Portal protein (ZMO0380), Zymomonas mobilis

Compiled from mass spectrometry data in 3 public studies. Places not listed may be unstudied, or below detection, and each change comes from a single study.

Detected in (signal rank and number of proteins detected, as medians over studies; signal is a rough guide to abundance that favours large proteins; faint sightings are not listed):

- cultured cells  no. 1100 of 1700 (1 study)

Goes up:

- sucrose-adapted growth vs glucose growth — cell pellets of Zymomonas mobilis ZM4 expressing Caulobacter crescentus glycosyl hydrolase GH3 — 15x (n=3)
- sucrose-adapted growth vs glucose growth — extracellular fraction (culture supernatant) of Zymomonas mobilis ZM4 expressing Caulobacter crescentus glycosyl hydrolase GH3 — 16x (n=3)
- ammonium-limited shift to N2 fixation (1 h) vs ammonium-replete control at 1 h — anaerobic minimal-medium cultures of Zymomonas mobilis ZM4 grown on glucose — 3.7x (n=2)
- 50% hydrolysate vs minimal medium — Zymomonas mobilis ZM4 cultures grown anaerobically — 17x (n=3)

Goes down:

- cellobiose-adapted growth vs glucose growth — cell pellets of Zymomonas mobilis ZM4 expressing Caulobacter crescentus glycosyl hydrolase GH3 — 3.2x (n=3)
- cellobiose-adapted growth vs glucose growth — extracellular fraction (culture supernatant) of Zymomonas mobilis ZM4 expressing Caulobacter crescentus glycosyl hydrolase GH3 — 5.1x (n=3)
- 15 mM NH4Cl added for 120 min vs N2-fixing control without ammonium — anaerobic minimal-medium cultures of Zymomonas mobilis ZM4 grown on glucose — 1.6x (n=2)
- 6 h vs first sample during ammonium-limited shift to N2 fixation — anaerobic minimal-medium cultures of Zymomonas mobilis ZM4 grown on glucose — 1.8x (n=3)
- 25% hydrolysate vs minimal medium — Zymomonas mobilis ZM4 cultures grown anaerobically — 14x (n=3)